**Plasmodium falciparum PTP7-GFP co-immunoprecipitation from infected human red blood cells versus a parental 3D7 control**

PTP7 (PF3D7_0301700) is a protein the malaria parasite exports into the red blood cell it infects. It sits at the Maurer's clefts, parasite-made membrane organelles that relay the virulence protein EMP1 toward knobs on the red cell surface. Parasites carrying a GFP-tagged copy of PTP7 at its own gene locus were grown in human red blood cells to the mid-trophozoite stage. The infected cells were lysed in Triton X-100 and the bait was captured on anti-GFP beads, with untagged parental 3D7 parasites processed the same way as the background control.

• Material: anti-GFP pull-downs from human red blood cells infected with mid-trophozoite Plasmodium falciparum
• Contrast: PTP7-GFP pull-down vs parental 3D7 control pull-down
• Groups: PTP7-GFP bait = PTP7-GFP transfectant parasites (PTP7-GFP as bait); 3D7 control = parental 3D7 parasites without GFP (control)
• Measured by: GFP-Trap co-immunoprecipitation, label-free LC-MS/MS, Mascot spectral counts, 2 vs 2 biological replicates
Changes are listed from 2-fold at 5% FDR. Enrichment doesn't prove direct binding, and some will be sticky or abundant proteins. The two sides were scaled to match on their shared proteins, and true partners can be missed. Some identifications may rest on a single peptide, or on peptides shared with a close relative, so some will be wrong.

Of 573 proteins compared, 1 was enriched.

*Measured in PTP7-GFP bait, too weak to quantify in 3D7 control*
PTP7 (EMP1 trafficking protein-7): 2/2 replicates.

PTP7 was detected in the PTP7-GFP pull-downs and not in the untagged control, which confirms that the bait was captured. Co-purifying partners of PTP7 may give too few spectra to separate from background in a spectral-count comparison.